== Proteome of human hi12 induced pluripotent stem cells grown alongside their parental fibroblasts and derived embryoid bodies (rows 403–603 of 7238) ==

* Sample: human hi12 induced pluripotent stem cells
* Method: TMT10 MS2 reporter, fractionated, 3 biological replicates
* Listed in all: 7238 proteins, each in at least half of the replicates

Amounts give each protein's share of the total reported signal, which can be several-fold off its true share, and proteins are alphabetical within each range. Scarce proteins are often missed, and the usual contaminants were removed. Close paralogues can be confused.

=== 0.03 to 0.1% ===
symbol	protein
ABCF2	ATP-binding cassette sub-family F member 2
ACTN1	Alpha-actinin-1
ADSS2	Adenylosuccinate synthetase isozyme 2
AFG3L2	Mitochondrial inner membrane m-AAA protease component AFG3L2
AHCTF1	Protein ELYS
AKAP9	A-kinase anchor protein 9
ALDH18A1	Delta-1-pyrroline-5-carboxylate synthase
ALDH7A1	Alpha-aminoadipic semialdehyde dehydrogenase
ANXA3	Annexin A3
ANXA6	Annexin A6
AP2A1	AP-2 complex subunit alpha-1
AP2B1	AP-2 complex subunit beta
AP2M1	AP-2 complex subunit mu
APEH	Acylamino-acid-releasing enzyme
ARFGEF1	Brefeldin A-inhibited guanine nucleotide-exchange protein 1
ARID1A	AT-rich interactive domain-containing protein 1A
ASCC3	Activating signal cointegrator 1 complex subunit 3
ATP5F1B	ATP synthase F(1) complex subunit beta, mitochondrial
BCLAF1	Bcl-2-associated transcription factor 1
BMS1	Ribosome biogenesis protein BMS1 homolog
BUB1B	Mitotic checkpoint serine/threonine-protein kinase BUB1 beta
CAP1	Adenylyl cyclase-associated protein 1
CCAR2	Cell cycle and apoptosis regulator protein 2
CDH1	Cadherin-1
CEBPZ	CCAAT/enhancer-binding protein zeta
CEP170	Centrosomal protein of 170 kDa
CFL1	Cofilin-1
CHD1	Chromodomain-helicase-DNA-binding protein 1
CIT	Citron Rho-interacting kinase
CKAP4	Cytoskeleton-associated protein 4
CNOT1	CCR4-NOT transcription complex subunit 1
COPB2	Coatomer subunit beta'
CTPS1	CTP synthase 1
CTTN	Src substrate cortactin
CUL1	Cullin-1
CUL3	Cullin-3
DCTN1	Dynactin subunit 1
DDX19A	ATP-dependent RNA helicase DDX19A
DHX30	ATP-dependent RNA helicase DHX30
DIDO1	Death-inducer obliterator 1
DIS3	Exosome complex exonuclease RRP44
DLGAP5	Disks large-associated protein 5
DNAJA1	DnaJ homolog subfamily A member 1
DNAJA2	DnaJ homolog subfamily A member 2
DNM1L	Dynamin-1-like protein
DNMT3A	DNA (cytosine-5)-methyltransferase 3A
DNTTIP2	Deoxynucleotidyltransferase terminal-interacting protein 2
DPPA4	Developmental pluripotency-associated protein 4
E7EVH7	Kinesin light chain
EDF1	Endothelial differentiation-related factor 1
EEF1D	Elongation factor 1-delta
EIF2S2	Eukaryotic translation initiation factor 2 subunit 2
EIF3D	Eukaryotic translation initiation factor 3 subunit D
EIF3I	Eukaryotic translation initiation factor 3 subunit I
ENAH	Protein enabled homolog
ERC1	ELKS/Rab6-interacting/CAST family member 1
ETF1	Eukaryotic peptide chain release factor subunit 1
FABP5	Fatty acid-binding protein 5
FNBP1L	Formin-binding protein 1-like
FXR1	RNA-binding protein FXR1
GANAB	Neutral alpha-glucosidase AB
GFPT1	Glutamine--fructose-6-phosphate aminotransferase [isomerizing] 1
GLOD4	Glyoxalase domain-containing protein 4
GNL2	Nucleolar GTP-binding protein 2
GOLGA2	Golgin subfamily A member 2
GOT2	Aspartate aminotransferase, mitochondrial
GSPT1	Eukaryotic peptide chain release factor GTP-binding subunit ERF3A
HADHA	Trifunctional enzyme subunit alpha, mitochondrial
HDAC2	Histone deacetylase 2
HIP1	Huntingtin-interacting protein 1
HK2	Hexokinase-2
HNRNPUL1	Heterogeneous nuclear ribonucleoprotein U-like protein 1
HSPA1B/HSPA1A	Heat shock 70 kDa protein 1B
HSPA2	Heat shock-related 70 kDa protein 2
IK	Protein Red
ITGB1	Integrin beta-1
ITSN1	Intersectin-1
JMJD1C	Probable JmjC domain-containing histone demethylation protein 2C
JUP	Junction plakoglobin
KDM3B	Lysine-specific demethylase 3B
KIF23	Kinesin-like protein KIF23
LDHA	L-lactate dehydrogenase A chain
LIMA1	LIM domain and actin-binding protein 1
LONP1	Lon protease homolog, mitochondrial
LRRFIP1	Leucine-rich repeat flightless-interacting protein 1
LTA4H	Leukotriene A-4 hydrolase
LUC7L2	Putative RNA-binding protein Luc7-like 2
LYAR	Cell growth-regulating nucleolar protein
MAD1L1	Mitotic spindle assembly checkpoint protein MAD1
MAGED2	Melanoma-associated antigen D2
MAP7	Ensconsin
MIA3	Transport and Golgi organization protein 1 homolog
MYO18A	Unconventional myosin-XVIIIa
MYO1B	Unconventional myosin-Ib
NARS1	Asparagine--tRNA ligase, cytoplasmic
NCAPD2	Condensin complex subunit 1
NFXL1	NF-X1-type zinc finger protein NFXL1
NIPBL	Nipped-B-like protein
NOC2L	Nucleolar complex protein 2 homolog
NOL6	Nucleolar protein 6
NOMO3	BOS complex subunit NOMO3
NOP14	Nucleolar protein 14
NPEPPS	Puromycin-sensitive aminopeptidase
NSFL1C	NSFL1 cofactor p47
NSUN2	RNA cytosine C(5)-methyltransferase NSUN2
NUP98	Nuclear pore complex protein Nup98-Nup96
OGA	Protein O-GlcNAcase
PABPC4	Polyadenylate-binding protein 4
PACSIN2	Protein kinase C and casein kinase substrate in neurons protein 2
PARD3	Partitioning defective 3 homolog
PCNA	Proliferating cell nuclear antigen
PCNP	PEST proteolytic signal-containing nuclear protein
PDHA1	Pyruvate dehydrogenase E1 component subunit alpha, somatic form, mitochondrial
PDIA6	Protein disulfide-isomerase A6
PDS5A	Sister chromatid cohesion protein PDS5 homolog A
PDS5B	Sister chromatid cohesion protein PDS5 homolog B
PDXDC1	Pyridoxal-dependent decarboxylase domain-containing protein 1
PHB2	Prohibitin-2
PIK3C2A	Phosphatidylinositol 4-phosphate 3-kinase C2 domain-containing subunit alpha
PLCB3	1-phosphatidylinositol 4,5-bisphosphate phosphodiesterase beta-3
PLEKHA5	Pleckstrin homology domain-containing family A member 5
PLS3	Plastin-3
PNPT1	Polyribonucleotide nucleotidyltransferase 1, mitochondrial
POLA1	DNA polymerase alpha catalytic subunit
POR	NADPH--cytochrome P450 reductase
PPFIA1	Liprin-alpha-1
PPIB	Peptidyl-prolyl cis-trans isomerase B
PPID	Peptidyl-prolyl cis-trans isomerase D
PRMT5	Protein arginine N-methyltransferase 5
PRRC2A	Protein PRRC2A
PSMA6	Proteasome subunit alpha type-6
PSMC1	26S proteasome regulatory subunit 4
PSMC3	26S proteasome regulatory subunit 6A
PSMC6	26S proteasome regulatory subunit 10B
PSMD6	26S proteasome non-ATPase regulatory subunit 6
PUM1	Pumilio homolog 1
PYGB	Glycogen phosphorylase, brain form
RAB13	Ras-related protein Rab-13
RACK1	Small ribosomal subunit protein RACK1
RAI14	Ankycorbin
RAN	GTP-binding nuclear protein Ran
RANGAP1	Ran GTPase-activating protein 1
RBBP6	E3 ubiquitin-protein ligase RBBP6
RBM28	RNA-binding protein 28
RNF40	E3 ubiquitin-protein ligase BRE1B
RPA1	Replication protein A 70 kDa DNA-binding subunit
RPL10A	Large ribosomal subunit protein uL1
RPL23A	Large ribosomal subunit protein uL23
RPL24	Large ribosomal subunit protein eL24
RPL34	Large ribosomal subunit protein eL34
RPL7A	Large ribosomal subunit protein eL8
RPS11	Small ribosomal subunit protein uS17
RPS13	Small ribosomal subunit protein uS15
RPS16	Small ribosomal subunit protein uS9
RPS18	Small ribosomal subunit protein uS13
RPS19	Small ribosomal subunit protein eS19
RPS2	Small ribosomal subunit protein uS5
RPS8	Small ribosomal subunit protein eS8
RPS9	Small ribosomal subunit protein uS4
RRM1	Ribonucleoside-diphosphate reductase large subunit
RSF1	Remodeling and spacing factor 1
RTF1	RNA polymerase-associated protein RTF1 homolog
RTRAF	RNA transcription, translation and transport factor protein
SALL2	Sal-like protein 2
SART3	Spliceosome associated factor 3, U4/U6 recycling protein
SEPTIN7	Septin-7
SF3A1	Splicing factor 3A subunit 1
SF3B3	Splicing factor 3B subunit 3
SH3GL1	Endophilin-A2
SIN3A	Paired amphipathic helix protein Sin3a
SLC25A6	ADP/ATP translocase 3
SMARCAD1	SWI/SNF-related matrix-associated actin-dependent regulator of chromatin subfamily A containing DEAD/H box 1
SNW1	SNW domain-containing protein 1
SRP68	Signal recognition particle subunit SRP68
SRSF3	Serine/arginine-rich splicing factor 3
SSRP1	FACT complex subunit SSRP1
STMN1	Stathmin
SUGT1	Protein SGT1 homolog
SWAP70	Switch-associated protein 70
TCEA1	Transcription elongation factor A protein 1
TIMM44	Mitochondrial import inner membrane translocase subunit TIM44
TLN2	Talin-2
TMPO	Lamina-associated polypeptide 2, isoform alpha
TNPO1	Transportin-1
TPI1	Triosephosphate isomerase
TPM1	Tropomyosin 1
TRAP1	Heat shock protein 75 kDa, mitochondrial
TRIM71	E3 ubiquitin-protein ligase TRIM71
U2SURP	U2 snRNP-associated SURP motif-containing protein
UBA2	SUMO-activating enzyme subunit 2
UBE2O	(E3-independent) E2 ubiquitin-conjugating enzyme
UBE4B	Ubiquitin conjugation factor E4 B
UBR5	E3 ubiquitin-protein ligase UBR5
UTP20	Small subunit processome component 20 homolog
VBP1	Prefoldin subunit 3
XPO1	Exportin-1
YLPM1	YLP motif-containing protein 1
YTHDF2	YTH domain-containing family protein 2
ZMYM2	Zinc finger MYM-type protein 2
ZMYND8	MYND-type zinc finger-containing chromatin reader ZMYND8
ZNF462	Zinc finger protein 462